26S proteasome non-ATPase regulatory subunit 13 (PSMD13) in Homo sapiens (entries 1 to 265 of 1063)

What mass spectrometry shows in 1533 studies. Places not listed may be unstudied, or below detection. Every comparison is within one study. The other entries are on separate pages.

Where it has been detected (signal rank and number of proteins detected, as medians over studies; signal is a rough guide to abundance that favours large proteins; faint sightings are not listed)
- mesangial cells  no. 200 of 6800 (1 study)
- giant cell tumor of bone cells  no. 220 of 7000 (1 study)
- mammary epithelial and breast cancer cell lines  no. 170 of 4300 (1 study)
- iPSC-derived neuronal cells  no. 230 of 7600 (1 study)
- A549-ACE2 cells (Homo sapiens with Severe acute respiratory syndrome-related coronavirus)  no. 210 of 5700 (1 study)
- osteosarcoma cells  no. 250 of 7100 (1 study)
- placenta barrier model  no. 270 of 7000 (1 study)
- OECM-1 cells  no. 280 of 6700 (1 study)
- SEM cells  no. 320 of 8100 (1 study)
- 1321N1 cells  no. 380 of 11000 (1 study)
- GAMG cells  no. 320 of 7000 (2 studies, 240 to 390)
- cultured cancer cells  no. 350 of 8300 (1 study)
- Kasumi-1 cells  no. 270 of 4500 (3 studies, 230 to 440)
- osteoblasts  no. 340 of 7100 (1 study)
- iPSC-derived cardiac cells  no. 340 of 6800 (1 study)
- Ewing sarcoma xenograft tumors (Homo sapiens with Mus musculus)  no. 320 of 5600 (1 study)
- U1 cells (Homo sapiens with Human immunodeficiency virus 1)  no. 340 of 6400 (1 study)
- organotypic epidermis  no. 350 of 6700 (1 study)
- OKF6/TERT1 cells  no. 280 of 4100 (1 study)
- lymphoma cell lines  no. 410 of 9100 (1 study)
- kidney tubular epithelial cells  no. 410 of 9200 (1 study)
- LS180 cells  no. 450 of 11000 (1 study)
- MFM223 and MDA-MB-231 cells  no. 370 of 6900 (1 study)
- iPSC-derived myoblasts  no. 340 of 5700 (1 study)
- THP-1 macrophages (Homo sapiens with Vaccinia virus)  no. 390 of 7200 (1 study)
- SKOV3-IP1 cells  no. 360 of 6300 (1 study)
- HFFF-TERT fibroblasts (Homo sapiens with human cytomegalovirus)  no. 350 of 5800 (1 study)
- LS1034 cells  no. 420 of 7900 (1 study)
- pancreatic stellate cells  no. 320 of 4200 (1 study)
- MNT-1 cells  no. 380 of 5800 (2 studies, 210 to 550)
- prostate tumor orthograft (Homo sapiens with Mus musculus)  no. 270 of 3000 (1 study)
- MCF7 and T47D cells  no. 430 of 7400 (1 study)
- SW1990 cells  no. 420 of 7000 (1 study)
- HFF-1 cells (Homo sapiens with Monkeypox virus)  no. 280 of 3000 (1 study)
- KM12SM cells  no. 420 of 6700 (1 study)
- naive pluripotent stem cells  no. 340 of 4300 (1 study)
- hepatic progenitor cells  no. 300 of 3400 (1 study)
- LPS141 cells  no. 420 of 6600 (1 study)
- SK-MEL-28 cells  no. 440 of 7000 (2 studies, 370 to 510)
- EGI-1 cells  no. 400 of 5800 (1 study)
- stem cell-derived cerebral organoids  no. 390 of 5600 (1 study)
- WM239A cells  no. 440 of 7200 (1 study)
- ACH-3P cells  no. 270 of 2600 (1 study)
- glioma stem cells  no. 440 of 7000 (3 studies, 360 to 560)
- SF188 cells  no. 280 of 2800 (1 study)
- 293T cells (Homo sapiens with Severe acute respiratory syndrome coronavirus 2)  no. 460 of 7600 (1 study)
- ovarian clear cell carcinoma cells  no. 420 of 6100 (1 study)
- IMR-90 cells  no. 460 of 7500 (1 study)
- QBI-293 cells  no. 450 of 7000 (1 study)
- dermal lymphatic endothelial cells  no. 370 of 4600 (1 study)
- MDA-MB-231-LM2 cells  no. 410 of 5600 (1 study)
- A375 cells  no. 410 of 5600 (16 studies, middle half 370 to 650)
- hTERT RPE-1 cells  no. 470 of 7100 (3 studies, 440 to 640)
- DAOY cells  no. 430 of 5900 (2 studies, 360 to 490)
- cerebral organoids  no. 410 of 5400 (9 studies, middle half 300 to 620)
- SeAx cells  no. 330 of 3500 (1 study)
- A549 cells (Homo sapiens with Human adenovirus C serotype 5)  no. 420 of 5600 (1 study)
- OCI-Ly1 cells  no. 500 of 7900 (1 study)
- SK-MEL-2 cells  no. 460 of 6600 (1 study)
- pancreatic duct-like organoids  no. 410 of 5200 (2 studies, 330 to 480)
- HPNE cells  no. 400 of 4900 (1 study)
- MAST109 cells  no. 530 of 8700 (1 study)
- T2 cells  no. 390 of 4700 (1 study)
- SW480 cells  no. 460 of 6500 (9 studies, middle half 380 to 530)
- HCCLM3 cells  no. 440 of 5800 (1 study)
- UM-UC-3 cells  no. 370 of 4100 (2 studies, 340 to 400)
- glioblastoma cells  no. 460 of 6400 (5 studies, 180 to 1500)
- A549-ACE2 cells  no. 440 of 5700 (3 studies, 210 to 650)
- RKO cells  no. 420 of 5200 (9 studies, middle half 320 to 880)
- KM12C cells  no. 480 of 6800 (1 study)
- A1847 cells  no. 390 of 4400 (1 study)
- urothelial tumoroids  no. 360 of 3800 (1 study)
- OCI-AML5 cells  no. 450 of 5900 (1 study)
- synovial membrane  no. 490 of 7000 (1 study)
- iPSC-derived cardioids  no. 400 of 4600 (1 study)
- LNCaP AI cells  no. 490 of 6700 (1 study)
- A431 cells  no. 470 of 6200 (4 studies, 300 to 660)
- 1BR3-hTERT cells  no. 510 of 7400 (1 study)
- BJ fibroblasts  no. 300 of 2500 (1 study)
- colorectal cancer organoids  no. 410 of 4600 (4 studies, 340 to 740)
- ML-2 cells  no. 460 of 5800 (1 study)
- valve interstitial cells  no. 520 of 7600 (1 study)
- A549-ACE2 cells (Homo sapiens with Severe acute respiratory syndrome coronavirus 2)  no. 460 of 5700 (3 studies, 220 to 620)
- N/TERT keratinocytes  no. 420 of 4700 (1 study)
- iPSC-derived neural cells  no. 550 of 8300 (1 study)
- Mast97 cells  no. 570 of 8700 (1 study)
- COR-L24 cells  no. 560 of 8500 (1 study)
- SKM-1 cells  no. 480 of 6000 (1 study)
- KMS-34 cells  no. 420 of 4700 (1 study)
- SIG-M5 cells  no. 470 of 5800 (1 study)
- 293T cells  no. 450 of 5400 (2 studies, 450 to 460)
- A549 cells  no. 490 of 6200 (32 studies, middle half 400 to 710)
- iPSC-derived retinal pigment epithelium  no. 540 of 7600 (1 study)
- cholangiocytes  no. 540 of 7500 (1 study)
- Flp-In 293 cells  no. 550 of 7700 (1 study)
- LS174T cells  no. 430 of 4700 (2 studies, 420 to 440)
- bronchial epithelial cells (Homo sapiens with Severe acute respiratory syndrome coronavirus 2)  no. 460 of 5400 (1 study)
- fibroblasts (Homo sapiens with human cytomegalovirus)  no. 510 of 6600 (1 study)
- reticulocytes  no. 220 of 1200 (1 study)
- Flp-In T-REx 293 cells  no. 580 of 8300 (1 study)
- MOLT-4 cells  no. 470 of 5600 (2 studies, 330 to 610)
- CHLA-266 cells  no. 330 of 2700 (1 study)
- MCF7-TR cells  no. 360 of 3100 (1 study)
- nasal mucosa  no. 400 of 4000 (1 study)
- differentiated neural progenitor cells  no. 490 of 5900 (1 study)
- SK-MEL-147 cells  no. 570 of 8000 (1 study)
- JeKo-1 cells  no. 480 of 5500 (1 study)
- bronchial epithelial cells (Homo sapiens with Severe acute respiratory syndrome-related coronavirus)  no. 470 of 5400 (1 study)
- K562 cells  no. 490 of 5900 (24 studies, middle half 350 to 580)
- A549 cells (Homo sapiens with Influenza A virus)  no. 540 of 7100 (4 studies, 460 to 860)
- induced neurons  no. 490 of 5900 (5 studies, 350 to 800)
- GP2d cells  no. 510 of 6200 (1 study)
- SD-1 cells  no. 490 of 5700 (1 study)
- urothelial tumor cells  no. 400 of 3700 (1 study)
- differentiated neurons  no. 370 of 3200 (1 study)
- cortical organoids  no. 450 of 4800 (5 studies, 160 to 730)
- HCT116 cells  no. 480 of 5300 (33 studies, middle half 400 to 660)
- SU.86.86 cells  no. 590 of 7900 (1 study)
- pleura  no. 490 of 5500 (1 study)
- KCNR cells  no. 620 of 8700 (1 study)
- HAP1 cells  no. 560 of 7000 (12 studies, middle half 460 to 830)
- SET-2 cells  no. 510 of 5900 (1 study)
- Ewing sarcoma cells  no. 570 of 7300 (1 study)
- A673 cells  no. 510 of 5900 (2 studies, 480 to 550)
- cancer-associated fibroblasts  no. 550 of 6700 (2 studies, 440 to 650)
- lymphoblastoid cells  no. 400 of 3600 (2 studies)
- OV81.2 cells  no. 570 of 7200 (1 study)
- iPSC-derived astrocytes (Homo sapiens with JC polyomavirus)  no. 580 of 7600 (1 study)
- A549-hACE2 cells (Homo sapiens with Severe acute respiratory syndrome coronavirus 2)  no. 550 of 6700 (1 study)
- HEL cells  no. 500 of 5500 (1 study)
- PL-21 cells  no. 510 of 5700 (1 study)
- tumor pericytes  no. 500 of 5600 (1 study)
- cultured adipocytes  no. 520 of 6000 (1 study)
- EOL-1 cells  no. 520 of 5900 (1 study)
- BJ-5ta cells  no. 540 of 6400 (1 study)
- neuroepithelial stem cells  no. 380 of 3200 (1 study)
- SNU-C5 cells (Homo sapiens with Escherichia coli)  no. 640 of 9100 (1 study)
- A549-hACE2 cells  no. 560 of 6700 (1 study)
- liver sinusoidal endothelial cells  no. 560 of 6800 (1 study)
- A549 cells (Homo sapiens with Simian adenovirus Y25 with Severe acute respiratory syndrome coronavirus 2)  no. 540 of 6400 (1 study)
- cartilage chondrocytes  no. 380 of 3100 (1 study)
- hESC-derived organoids  no. 580 of 7200 (1 study)
- U-87 MG cells  no. 490 of 5200 (4 studies, 410 to 760)
- CD4+CCR6+ T cells  no. 490 of 5000 (1 study)
- pericytes  no. 560 of 6500 (1 study)
- SH-SY5Y cells  no. 580 of 7100 (16 studies, middle half 440 to 740)
- Mono-Mac-6 cells  no. 530 of 6000 (1 study)
- cervical squamous cell carcinoma cells  no. 550 of 6300 (1 study)
- ARPE-19 cells  no. 560 of 6600 (2 studies, 480 to 640)
- bone marrow reticulocytes  no. 290 of 1700 (1 study)
- KG-1 cells  no. 540 of 6000 (1 study)
- H441 cells  no. 610 of 7600 (3 studies, 410 to 830)
- embryonic stem cells  no. 590 of 7100 (6 studies, 290 to 1300)
- BT-20 cells  no. 540 of 6000 (2 studies, 480 to 600)
- HEL92.1.7 cells  no. 540 of 5800 (1 study)
- SNU-C5 cells  no. 630 of 8000 (1 study)
- endothelial cells  no. 460 of 4300 (1 study)
- sperm  no. 410 of 3300 (8 studies, middle half 340 to 420)
- lentoid bodies  no. 660 of 8700 (1 study)
- TT cells  no. 640 of 8100 (1 study)
- HT-1080 cells  no. 500 of 5000 (5 studies, 220 to 820)
- UT-7 cells  no. 540 of 5900 (1 study)
- prostate cancer cells  no. 650 of 8400 (2 studies, 570 to 730)
- U251 cells  no. 520 of 5400 (3 studies, 320 to 580)
- A549 cells (Homo sapiens with Influenza B virus)  no. 520 of 5300 (1 study)
- monocytes (Homo sapiens with Zika virus)  no. 380 of 2800 (1 study)
- Panc 10.05 cells  no. 530 of 5500 (1 study)
- MM6 cells  no. 550 of 5900 (1 study)
- cancer cell lines  no. 600 of 6900 (2 studies, 340 to 850)
- SUM159PT cells  no. 530 of 5600 (6 studies, 360 to 900)
- PC-3 cells  no. 550 of 5800 (10 studies, middle half 480 to 600)
- neuroblastoma cells  no. 440 of 3800 (1 study)
- memory T cells  no. 540 of 5500 (1 study)
- T cells  no. 440 of 3700 (7 studies, 330 to 2000)
- aortic smooth muscle cells  no. 520 of 5300 (1 study)
- H1792 cells  no. 390 of 2900 (1 study)
- Jurkat cells  no. 560 of 5900 (18 studies, middle half 450 to 670)
- RPE1 cells  no. 400 of 3000 (5 studies, 320 to 1000)
- OE19 cells  no. 410 of 3200 (1 study)
- trophoblast stem cells  no. 530 of 5200 (2 studies, 430 to 620)
- BLM cells  no. 640 of 7700 (1 study)
- bone marrow mesenchymal stem cells  no. 460 of 4000 (3 studies, 240 to 570)
- HepAD38 cells  no. 490 of 4400 (1 study)
- Caco-2 cells (Homo sapiens with Severe acute respiratory syndrome coronavirus 2)  no. 530 of 5100 (4 studies, 480 to 1300)
- VCaP cells  no. 590 of 6300 (2 studies, 410 to 760)
- NT2-D1 cells  no. 520 of 4800 (1 study)
- U2OS cells  no. 530 of 5000 (19 studies, middle half 390 to 670)
- iPSC-derived dopaminergic neurons  no. 700 of 8800 (1 study)
- pluripotent stem cell-derived neurons  no. 480 of 4100 (1 study)
- Huh7 cells (Homo sapiens with MERS coronavirus)  no. 620 of 6900 (1 study)
- hepatocyte-like cells  no. 430 of 3300 (1 study)
- HFFF-TERT fibroblasts (Homo sapiens with Vaccinia virus)  no. 630 of 6900 (2 studies, 300 to 960)
- H292 cells  no. 310 of 1700 (1 study)
- KG-1a cells  no. 590 of 6000 (1 study)
- cultured breast cell line  no. 630 of 6900 (1 study)
- pancreatic cancer cells  no. 600 of 6300 (3 studies, 590 to 1600)
- HMy2.C1R cells  no. 670 of 7700 (1 study)
- CD8+ CAR-T cells  no. 610 of 6400 (1 study)
- olfactory neuroepithelial cells  no. 410 of 2900 (1 study)
- low-density neutrophils  no. 440 of 3200 (1 study)
- RS4;11 cells  no. 580 of 5800 (1 study)
- KM12L4a cells  no. 570 of 5600 (1 study)
- LN-229 cells  no. 340 of 2000 (2 studies, 280 to 400)
- limbal epithelial stem cells  no. 490 of 4100 (1 study)
- LNCaP cells  no. 540 of 5000 (8 studies, middle half 480 to 600)
- WaGa cells (Homo sapiens with Merkel cell polyomavirus)  no. 500 of 4200 (1 study)
- induced pluripotent stem cells  no. 640 of 7000 (20 studies, middle half 470 to 770)
- MDA-MB-468 cells  no. 580 of 5600 (5 studies, 400 to 810)
- brain endothelial cells  no. 710 of 8500 (1 study)
- SW48 cells  no. 450 of 3400 (1 study)
- triple-negative breast cancer cells  no. 370 of 2300 (1 study)
- HBLAK cells  no. 380 of 2400 (1 study)
- LP-1 cells  no. 700 of 8100 (1 study)
- iPS cells  no. 450 of 3400 (5 studies, 350 to 1000)
- Calu-3 cells (Homo sapiens with Severe acute respiratory syndrome coronavirus 2)  no. 670 of 7400 (4 studies, 320 to 840)
- enteroids  no. 620 of 6300 (1 study)
- ES-2 cells  no. 540 of 4800 (1 study)
- coronary artery endothelial cells  no. 490 of 3900 (4 studies, 420 to 700)
- HL-60 cells  no. 530 of 4600 (6 studies, 480 to 2100)
- OPM-2 cells  no. 710 of 8100 (1 study)
- N/TERT-1 keratinocytes  no. 650 of 6900 (1 study)
- epithelial cells  no. 420 of 2900 (1 study)
- PLB-985 cells  no. 600 of 5900 (1 study)
- MDA-MB-435 cells  no. 350 of 2000 (1 study)
- midbrain organoids  no. 520 of 4400 (2 studies, 370 to 670)
- KGN cells  no. 500 of 4100 (3 studies, 480 to 970)
- ME-1 cells  no. 600 of 5800 (1 study)
- ECRF24 cells  no. 460 of 3300 (1 study)
- SK-N-BE(2) cells (Homo sapiens with Human alphaherpesvirus 3)  no. 600 of 5600 (1 study)
- MV4-11 cells  no. 640 of 6300 (6 studies, 560 to 1100)
- NALM-6 cells  no. 720 of 8100 (1 study)
- leukemic stem/progenitor cells  no. 710 of 7800 (1 study)
- imBMEP-A cells  no. 470 of 3500 (1 study)
- HFFF-TERT fibroblasts  no. 660 of 6900 (2 studies, 300 to 1000)
- patient-derived tumoroids  no. 650 of 6600 (1 study)
- SK-N-BE(2)-C cells  no. 550 of 4700 (1 study)
- MEL202 R625G-DEG cells  no. 710 of 7900 (1 study)
- NB4 cells  no. 560 of 4900 (2 studies, 550 to 580)
- DLD-1 cells  no. 520 of 4200 (8 studies, middle half 410 to 600)
- 2102Ep cells  no. 460 of 3200 (1 study)
- germinal vesicle oocytes  no. 630 of 6000 (1 study)
- KARPAS-45 cells  no. 470 of 3400 (1 study)
- PEER cells  no. 470 of 3400 (1 study)
- hCMEC/D3 cells  no. 600 of 5500 (2 studies, 560 to 640)
- aortic endothelial cells  no. 640 of 6100 (2 studies, 480 to 790)
- CD4+ CAR-T cells  no. 580 of 5100 (1 study)
- mobilized peripheral blood CD34+ cells  no. 740 of 8300 (1 study)
- JSQ-3 cells  no. 460 of 3300 (1 study)
- OCI-AML2 cells  no. 590 of 5200 (2 studies, 540 to 640)
- circulating osteoprogenitor cells  no. 440 of 2900 (1 study)
- KYSE-270 cells  no. 740 of 8300 (1 study)
- HUVEC-CS cells  no. 630 of 5900 (1 study)
- coronary artery smooth muscle cells  no. 480 of 3400 (1 study)
- HFF-1 cells  no. 560 of 4700 (4 studies, 280 to 1100)
- ACHN cells  no. 480 of 3400 (1 study)
- SW620 cells  no. 580 of 5000 (6 studies, 340 to 720)
- colon cancer cells  no. 640 of 6100 (1 study)
- MOLT-16 cells  no. 480 of 3400 (1 study)
- SCaBER cells  no. 610 of 5400 (1 study)
- CCRF-CEM cells  no. 500 of 3600 (1 study)
- NIH:OVCAR-3 cells  no. 580 of 4900 (1 study)
- HFFF2 cells (Homo sapiens with Human betaherpesvirus 5)  no. 690 of 6800 (1 study)
- H4 neuroglioma cells  no. 490 of 3500 (1 study)
- Caco-2 cells  no. 560 of 4500 (7 studies, 330 to 1000)
- U937 cells  no. 610 of 5400 (6 studies, 350 to 760)